## Annexin A1 (Anxa1), Mus musculus [P10107] (entries 1 to 300 of 600)

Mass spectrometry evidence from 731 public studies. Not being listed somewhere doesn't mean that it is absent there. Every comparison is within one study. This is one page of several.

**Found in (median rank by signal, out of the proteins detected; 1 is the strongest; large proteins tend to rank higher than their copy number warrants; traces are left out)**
pericytes — no. 4 of 5000 (1 study)
Hoxb8-derived neutrophils — no. 6 of 3900 (1 study)
lung neutrophils — no. 7 of 4000 (2 studies, 2 to 12)
kidney medullary cells — no. 8 of 4200 (1 study)
small cell lung cancer cells — no. 14 of 5700 (1 study)
calvarial osteoblasts — no. 14 of 4800 (1 study)
blood myeloid cells — no. 16 of 6000 (1 study)
bone marrow neutrophils — no. 13 of 3700 (4 studies, 6 to 27)
myeloid-derived suppressor cells — no. 4 of 340 (1 study)
MC3T3 cells — no. 5 of 480 (1 study)
gonadal white adipocytes — no. 21 of 7600 (1 study)
monocytic MDSCs — no. 11 of 1900 (1 study)
forearm bone — no. 21 of 6400 (1 study)
C2C12 cells — no. 22 of 4900 (3 studies, 7 to 31)
LM3 cells — no. 24 of 5800 (1 study)
macrophages — no. 24 of 5500 (2 studies, 19 to 29)
kidney abscess (Mus musculus with Staphylococcus aureus) — no. 15 of 2100 (1 study)
pelvis — no. 26 of 6100 (1 study)
tenocytes — no. 29 of 6200 (1 study)
blood basophils — no. 24 of 3700 (1 study)
calvaria — no. 27 of 4600 (1 study)
NIH-3T3 cells — no. 28 of 4300 (9 studies, middle half 21 to 36)
Hoxb8-derived macrophages — no. 32 of 5100 (2 studies, 26 to 37)
skin fibroblasts — no. 35 of 5400 (1 study)
KPK cells — no. 31 of 3700 (1 study)
bone marrow myeloid cells — no. 9 of 300 (1 study)
iKras PDAC cells — no. 38 of 5100 (1 study)
3T3-L1 adipocytes — no. 29 of 3000 (1 study)
lymph node fibroblastic reticular cells — no. 28 of 2800 (1 study)
bone marrow-derived dendritic cells (Mus musculus with Murine coronavirus) — no. 27 of 2600 (1 study)
lung fibroblasts — no. 45 of 7100 (1 study)
bone marrow-derived dendritic cells — no. 30 of 2900 (2 studies, 25 to 35)
osteoclasts — no. 33 of 3400 (1 study)
NCU10K cells — no. 35 of 3600 (1 study)
alveolar macrophages — no. 38 of 4000 (1 study)
CLU177 cells — no. 39 of 4100 (1 study)
bone marrow — no. 32 of 2600 (5 studies, 19 to 56)
pulmonary artery smooth muscle cells — no. 33 of 2200 (1 study)
preosteoclasts — no. 53 of 5600 (1 study)
abscess interface (Mus musculus with Staphylococcus aureus) — no. 34 of 2200 (1 study)
LLC cells — no. 54 of 5500 (1 study)
epididymal white adipose tissue — no. 51 of 4800 (5 studies, 21 to 230)
bone marrow-derived macrophages — no. 45 of 3600 (13 studies, middle half 33 to 57)
E0771 cells — no. 59 of 6000 (1 study)
paw skin — no. 66 of 6900 (2 studies, 62 to 70)
fibroblasts — no. 64 of 6400 (2 studies, 59 to 69)
liver-recruited macrophages — no. 55 of 4600 (1 study)
primary myoblasts — no. 58 of 5000 (2 studies, 23 to 93)
lung adenocarcinoma cells — no. 61 of 5500 (1 study)
MPC3 cells — no. 42 of 2500 (1 study)
gonadal white adipose tissue — no. 28 of 1000 (1 study)
bEnd.3 cells — no. 66 of 5300 (2 studies, 44 to 87)
TtT/GF cells — no. 40 of 2000 (1 study)
embryonic fibroblasts — no. 63 of 4800 (26 studies, middle half 36 to 120)
bone marrow-derived macrophages (Mus musculus with Mycobacterium avium) — no. 45 of 2100 (1 study)
pancreatic cancer organoids — no. 74 of 5100 (1 study)
peritoneal mast cells — no. 71 of 4700 (1 study)
synovial fluid — no. 46 of 2000 (1 study)
cortical astrocytes — no. 66 of 3900 (2 studies, 21 to 110)
trachea — no. 38 of 1300 (1 study)
visceral adipose tissue — no. 85 of 6300 (2 studies, 49 to 120)
forepaw — no. 66 of 3500 (1 study)
mIMCD-3 cells — no. 83 of 5100 (2 studies, 59 to 110)
bone marrow monocytes — no. 75 of 4100 (1 study)
lens fiber cells — no. 57 of 2300 (1 study)
mesangial cells — no. 72 of 3500 (1 study)
alveolar type 2 cells — no. 75 of 3700 (1 study)
periodontal ligament — no. 28 of 500 (1 study)
back skin dermis — no. 59 of 1900 (1 study)
podocytes — no. 100 of 5500 (2 studies, 85 to 120)
skin — no. 73 of 2600 (4 studies, 58 to 130)
granulosa cells — no. 82 of 3200 (1 study)
peritoneal macrophages — no. 120 of 6800 (1 study)
glomeruli — no. 150 of 9700 (1 study)
C2C12 myoblasts — no. 67 of 1700 (1 study)
cornea — no. 53 of 1000 (2 studies, 49 to 57)
muscle satellite cells — no. 89 of 2700 (1 study)
MEF cells — no. 120 of 5100 (1 study)
femur — no. 100 of 3700 (2 studies, 34 to 180)
immortalized bone marrow-derived macrophages — no. 120 of 4400 (5 studies, 86 to 870)
peritoneal exudate cells — no. 120 of 4700 (1 study)
peripheral nerve — no. 96 of 2900 (1 study)
pancreatic ductal adenocarcinoma xenograft (Homo sapiens with Mus musculus) — no. 95 of 2800 (1 study)
bronchoalveolar lavage fluid — no. 59 of 1100 (3 studies, 56 to 160)
Pfa1 embryonic fibroblasts — no. 80 of 1900 (1 study)
type II pneumocytes — no. 74 of 1600 (1 study)
distal colon — no. 150 of 6000 (1 study)
lung — no. 140 of 5000 (22 studies, middle half 89 to 190)
cortical thymic epithelial cells — no. 100 of 2900 (1 study)
GT1-7 cells — no. 120 of 3700 (1 study)
Renca cells — no. 60 of 920 (1 study)
cornea (Mus musculus with Homo sapiens) — no. 57 of 830 (1 study)
aortic arch — no. 82 of 1700 (3 studies, 82 to 180)
aortic root — no. 99 of 2400 (1 study)
back skin — no. 120 of 3600 (1 study)
glomerulus — no. 130 of 4200 (5 studies, 99 to 190)
muscle stem cells — no. 160 of 5900 (2 studies, 32 to 290)
superior mesenteric artery — no. 100 of 2400 (1 study)
J774A.1 macrophages — no. 21 of 98 (1 study)
subcutaneous adipose tissue — no. 170 of 6200 (2 studies, 100 to 240)
gonadal adipose tissue — no. 180 of 6400 (1 study)
EpH4 cells — no. 97 of 1800 (1 study)
bone marrow inflammatory monocytes — no. 190 of 6700 (1 study)
small mesenteric artery — no. 76 of 1100 (1 study)
ear dermis — no. 100 of 2000 (1 study)
AML cells — no. 180 of 5600 (1 study)
spinal cord macrophages — no. 220 of 8400 (1 study)
pancreatic cancer cells — no. 200 of 7100 (1 study)
sublingual gland — no. 150 of 3900 (1 study)
RAW264.7 cells — no. 170 of 4900 (5 studies, 50 to 330)
RAW264.7 cells (Mus musculus with Streptococcus suis) — no. 130 of 2800 (1 study)
saliva — no. 130 of 2700 (1 study)
colon (Mus musculus with Citrobacter rodentium) — no. 170 of 4700 (1 study)
natural killer cells — no. 170 of 4600 (2 studies, 160 to 180)
lung tumor — no. 180 of 5000 (2 studies, 120 to 240)
cortical projection neurons — no. 99 of 1400 (1 study)
kidney glomerulus — no. 250 of 8800 (1 study)
B16-F10 cells — no. 230 of 7400 (1 study)
subcutaneous white adipose tissue — no. 210 of 6100 (3 studies, 120 to 250)
Hoxb8 progenitor cells — no. 190 of 4800 (1 study)
N9 microglia — no. 220 of 6300 (1 study)
blood progenitor cells — no. 260 of 8300 (1 study)
nucleus pulposus — no. 190 of 4300 (1 study)
tear fluid — no. 100 of 1300 (2 studies, 91 to 120)
thoracic aorta — no. 190 of 4400 (2 studies, 160 to 220)
ML-1 cells — no. 250 of 7000 (1 study)
glomerular endothelial cells — no. 190 of 4000 (1 study)
aorta — no. 160 of 2800 (6 studies, 71 to 230)
hepatoma cells — no. 290 of 8600 (1 study)
colon — no. 190 of 3300 (12 studies, middle half 130 to 230)
RIL-175 cells — no. 150 of 1900 (1 study)
C2C12 myotubes — no. 220 of 3800 (3 studies, 62 to 530)
lung tumor-derived cells — no. 160 of 1800 (1 study)
Pfa1 cells — no. 230 of 4100 (1 study)
submandibular gland — no. 230 of 3900 (1 study)
colon tuft cells — no. 110 of 830 (1 study)
cecal submucosal edema — no. 170 of 2100 (1 study)
lineage-negative bone marrow cells — no. 240 of 4000 (1 study)
stomach — no. 330 of 7700 (3 studies, 290 to 700)
colon epithelial cells — no. 260 of 4700 (5 studies, 1 to 450)
large intestine — no. 330 of 7300 (1 study)
diaphragm — no. 310 of 6100 (1 study)
cancer-associated fibroblasts — no. 290 of 5500 (1 study)
cochlea — no. 140 of 1300 (1 study)
hematopoietic progenitor cells — no. 320 of 6600 (1 study)
Y1 cells — no. 230 of 3400 (1 study)
spleen — no. 320 of 6100 (13 studies, middle half 180 to 420)
lens — no. 230 of 3100 (2 studies, 220 to 240)
sciatic nerve — no. 310 of 5500 (6 studies, 140 to 550)
Hepa 1-6 cells — no. 330 of 6100 (2 studies, 200 to 450)
BV-2 cells — no. 330 of 6000 (5 studies, 220 to 970)
J774A.1 cells (Mus musculus with Mycobacterium smegmatis) — no. 85 of 390 (1 study)
proximal colon — no. 330 of 5900 (1 study)
tendon — no. 210 of 2300 (3 studies, 140 to 210)
mammary tumor cells — no. 230 of 2800 (2 studies, 15 to 440)
immortalized macrophages — no. 270 of 3400 (2 studies, 100 to 430)
feces (microbial community with Mus musculus) — no. 120 of 750 (1 study)
middle cerebral artery — no. 150 of 1100 (1 study)
J774A.1 cells — no. 270 of 3200 (2 studies, 96 to 440)
B16 cells — no. 380 of 5600 (1 study)
humerus — no. 80 of 240 (1 study)
colon epithelium (Mus musculus with Citrobacter rodentium) — no. 410 of 6300 (1 study)
colon enterocytes — no. 200 of 1500 (1 study)
oral lavage — no. 75 of 200 (1 study)
prostate — no. 300 of 3100 (2 studies, 210 to 390)
hematopoietic stem cells — no. 210 of 1500 (3 studies, 140 to 730)
colonic mucus — no. 220 of 1500 (1 study)
thymus — no. 500 of 7900 (2 studies, 440 to 560)
leukemia stem cells — no. 440 of 6100 (2 studies, 380 to 500)
LSK hematopoietic stem and progenitor cells — no. 220 of 1500 (1 study)
preMegE bone marrow progenitors — no. 370 of 4200 (1 study)
carotid artery — no. 99 of 300 (1 study)
hepatocellular carcinoma tumor — no. 200 of 1100 (1 study)
MutuDC cells — no. 480 of 6400 (1 study)
right atrium — no. 470 of 5500 (2 studies, 400 to 540)
cultured microglia — no. 560 of 7000 (1 study)
cecum — no. 430 of 4200 (1 study)
kidney (Mus musculus with Mouse kidney parvovirus) — no. 320 of 2100 (1 study)
left atrium — no. 510 of 5300 (2 studies, 410 to 610)
AML12 cells — no. 450 of 4100 (3 studies, 240 to 620)
renal proximal tubule cells — no. 320 of 2000 (1 study)
IMG microglial cells — no. 640 of 7700 (2 studies, 290 to 980)
gastric epithelial cells — no. 490 of 4400 (1 study)
intestinal epithelial cells — no. 660 of 7300 (1 study)
neuroblastoma tumor — no. 710 of 8200 (2 studies, 450 to 980)
adipose tissue — no. 640 of 6500 (1 study)
sperm — no. 520 of 4200 (3 studies, 190 to 870)
muscle-tendon junction — no. 470 of 3400 (1 study)
bone marrow pro/pre-B cells — no. 520 of 4200 (1 study)
rectus femoris muscle — no. 420 of 2700 (1 study)
Hoxb8-FL cells — no. 420 of 2600 (1 study)
splenic red pulp macrophages — no. 660 of 6400 (1 study)
γδT17 cells — no. 650 of 6100 (1 study)
circle of Willis — no. 540 of 4000 (1 study)
colon secretory progenitor cells — no. 290 of 1100 (1 study)
muscle — no. 530 of 3500 (1 study)
tail tendon — no. 430 of 2300 (1 study)
mammary xenograft tumor (Homo sapiens with Mus musculus) — no. 830 of 8100 (1 study)
lung endothelial cells — no. 280 of 900 (1 study)
ovary — no. 780 of 6900 (2 studies, 360 to 1200)
mast cells — no. 790 of 6600 (1 study)
colon absorptive progenitor cells — no. 400 of 1600 (1 study)
skeletal muscle endothelial cells — no. 280 of 810 (1 study)
Ba/F3 cells — no. 620 of 3900 (2 studies, 560 to 680)
cytotoxic T cells — no. 800 of 6600 (5 studies, 560 to 1400)
neural retina — no. 780 of 6200 (2 studies, 540 to 1000)
retina — no. 610 of 3800 (14 studies, middle half 420 to 1200)
intestinal dendritic cells — no. 250 of 580 (1 study)
flexor digitorum brevis muscle — no. 430 of 1700 (1 study)
jejunum — no. 790 of 5400 (3 studies, 370 to 1000)
intestinal crypts — no. 660 of 3800 (2 studies, 650 to 670)
soleus muscle — no. 700 of 4200 (7 studies, 430 to 910)
forebrain — no. 950 of 7600 (1 study)
heart endothelial cells — no. 320 of 820 (1 study)
seminal vesicle — no. 260 of 560 (1 study)
dendritic cells — no. 270 of 560 (1 study)
cortico-hippocampal neurons — no. 700 of 3800 (1 study)
dorsal root ganglion macrophages — no. 490 of 1900 (1 study)
oocytes — no. 620 of 2800 (4 studies, 220 to 1800)
bone marrow stromal cells — no. 340 of 800 (1 study)
liver endothelial cells — no. 770 of 4100 (1 study)
colon crypt stem cells — no. 480 of 1600 (1 study)
small intestine — no. 970 of 6000 (2 studies, 850 to 1100)
brown adipose tissue — no. 780 of 3800 (12 studies, middle half 610 to 1100)
lacrimal gland — no. 490 of 1500 (1 study)
MH22a cells — no. 1000 of 6300 (1 study)
liver sinusoidal endothelial cells — no. 1000 of 6500 (1 study)
PMJ2-R cells — no. 250 of 370 (1 study)
right ventricle — no. 920 of 4800 (4 studies, 720 to 1300)
ileum — no. 530 of 1600 (3 studies, 430 to 640)
preCFU-E bone marrow progenitors — no. 890 of 4400 (1 study)
CD8+ T cells — no. 1100 of 6500 (8 studies, middle half 710 to 1800)
skeletal muscle — no. 770 of 3300 (15 studies, middle half 660 to 920)
pancreatic islets — no. 1000 of 5900 (5 studies, 720 to 5800)
spinal cord stem cell cultures — no. 1200 of 7700 (1 study)
left ventricle — no. 1000 of 4700 (6 studies, 700 to 1700)
intestinal organoids — no. 890 of 3600 (2 studies, 130 to 1700)
pancreas — no. 1300 of 7000 (3 studies, 680 to 1700)
intestine — no. 1300 of 7600 (3 studies, 970 to 2300)
spinal cord neural stem cells — no. 1100 of 5400 (1 study)
astrocytes — no. 1300 of 6800 (2 studies, 130 to 2500)
heart infarct border zone — no. 870 of 2900 (1 study)
urine — no. 600 of 1300 (2 studies, 400 to 790)
cardiac endothelial cells — no. 760 of 2100 (1 study)
fetal liver HSPCs — no. 1000 of 3800 (1 study)
extensor digitorum longus muscle — no. 970 of 3400 (2 studies, 790 to 1200)
ileum (Mus musculus with Schistosoma mansoni) — no. 550 of 1100 (1 study)
cerebrospinal fluid — no. 720 of 1800 (1 study)
heart — no. 990 of 3400 (35 studies, middle half 670 to 1200)
kidney — no. 1200 of 5100 (26 studies, middle half 1000 to 1700)
B cells — no. 1300 of 6000 (3 studies, 810 to 4300)
heart left ventricle — no. 930 of 2900 (7 studies, 340 to 1000)
tibialis anterior muscle — no. 790 of 1900 (2 studies, 510 to 1100)
skeletal muscle fibers — no. 760 of 1700 (2 studies, 730 to 800)
marginal zone B cells — no. 1300 of 4900 (1 study)
splenic marginal zone B cells — no. 1300 of 4900 (1 study)
feces — no. 610 of 990 (1 study)
spleen B cells — no. 1500 of 5900 (2 studies, 1400 to 1600)
dorsal root ganglion — no. 1800 of 7900 (3 studies, 1500 to 2200)
T-cell blasts — no. 1300 of 4100 (1 study)
gastruloids — no. 1500 of 5500 (1 study)
cerebral microvessels — no. 990 of 2300 (1 study)
triceps brachii muscle — no. 920 of 2000 (1 study)
pre-B cells — no. 1100 of 3000 (2 studies, 340 to 1900)
cecal contents (microbial community with Mus musculus) — no. 940 of 1800 (1 study)
induced regulatory T cells — no. 1400 of 3800 (1 study)
gastrocnemius muscle — no. 1400 of 3800 (4 studies, 1300 to 1700)
blood plasma — no. 810 of 1200 (4 studies, 25 to 1300)
brain endothelial cells — no. 1600 of 4300 (5 studies, 1100 to 3100)
microglia — no. 1700 of 5200 (9 studies, middle half 830 to 2600)
metaphase II oocytes — no. 990 of 1600 (1 study)
CD4+ T cells — no. 2000 of 6600 (8 studies, middle half 1200 to 2400)
BMA3.1A7 cells — no. 1900 of 5500 (1 study)
liver — no. 1800 of 5100 (76 studies, middle half 1400 to 2400)
quadriceps muscle — no. 1400 of 3100 (3 studies, 1300 to 1500)
oocytes and preimplantation embryos — no. 1300 of 2600 (1 study)
cardiac outflow tract — no. 2100 of 6200 (1 study)
T cells — no. 2100 of 6100 (3 studies, 1100 to 2200)
testis — no. 2000 of 5500 (8 studies, middle half 1600 to 2600)
spermatogonia — no. 2100 of 5900 (2 studies, 1500 to 2600)
kidney tubules — no. 2200 of 6100 (2 studies, 1800 to 2600)
cortical GFP-negative cells — no. 1800 of 3900 (2 studies, 1100 to 2500)
reprogrammed hepatocytes — no. 1800 of 3800 (1 study)
spleen T cells — no. 1700 of 3300 (1 study)
activated B cells — no. 2700 of 7800 (2 studies, 2500 to 2900)
cardiomyocytes — no. 1900 of 3900 (2 studies, 1200 to 2700)
embryo head — no. 2700 of 7400 (1 study)
naive CD4+ T cells — no. 1900 of 3800 (2 studies, 1600 to 2300)
CGR8 cells — no. 2700 of 6000 (1 study)
embryonic stem cells — no. 2500 of 5200 (15 studies, middle half 1800 to 3200)
mini-oocytes — no. 2800 of 6000 (1 study)
Th2 cells — no. 3000 of 7200 (2 studies, 2100 to 3900)
round spermatids — no. 2600 of 5200 (1 study)
hypothalamus — no. 3100 of 7100 (2 studies, 2100 to 4000)
cortical cultures — no. 2400 of 4200 (1 study)
midbrain — no. 2900 of 5100 (1 study)
cortical neurons — no. 3800 of 7700 (2 studies, 2400 to 5200)
brain — no. 3600 of 6900 (11 studies, middle half 2500 to 4400)
hippocampus — no. 3600 of 6800 (3 studies, 3000 to 5200)
cortical cultures (Mus musculus with Human alphaherpesvirus 1) — no. 2800 of 4100 (1 study)